## SOU1 Sorbose reductase SOU1 in Candida albicans [P87219]

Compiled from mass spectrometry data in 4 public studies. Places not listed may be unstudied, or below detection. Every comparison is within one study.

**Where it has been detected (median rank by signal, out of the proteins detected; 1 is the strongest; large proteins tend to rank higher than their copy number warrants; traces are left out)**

- cultured cells — rank 890 of 3600 (3 studies, 820 to 1100)
- bone marrow-derived macrophages (Mus musculus with Candida albicans) — rank 5500 of 9300 (1 study)

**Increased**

- Candida albicans cells | gid5 deletion vs wild type | 4-fold (n=3)
- Candida albicans cells | gid4 deletion vs wild type, before copper stress | 2-fold (n=3)
- Candida albicans cells | gid4 deletion vs wild type, 15 min copper stress | 2-fold (n=3)
- Candida albicans cells | gid4 deletion vs wild type, 60 min copper stress | 2.3-fold (n=2)

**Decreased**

- Candida albicans SC5314 cells | Spider medium vs YNB minimal medium | 3.3-fold (n=4)